## DUF58 domain-containing protein (PA4323) in Pseudomonas aeruginosa

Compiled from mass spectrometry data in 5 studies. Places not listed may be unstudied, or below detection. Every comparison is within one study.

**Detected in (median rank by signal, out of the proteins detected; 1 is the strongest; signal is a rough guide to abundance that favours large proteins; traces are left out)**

- cultured cells (Pseudomonas aeruginosa with Pseudomonas phage WCHPA-P1) | no. 1800 of 3400 (1 study)
- cultured cells (Pseudomonas aeruginosa with Pseudomonas phage phiKZ) | no. 2000 of 3300 (1 study)
- cultured cells | no. 2200 of 3900 (3 studies, 1900 to 2400)

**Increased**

- Pseudomonas aeruginosa clinical isolate LESB58 grown in cation-adjusted Mueller-Hinton broth; carbenicillin (4 h) vs untreated 4 h control: 3.7× (n=4)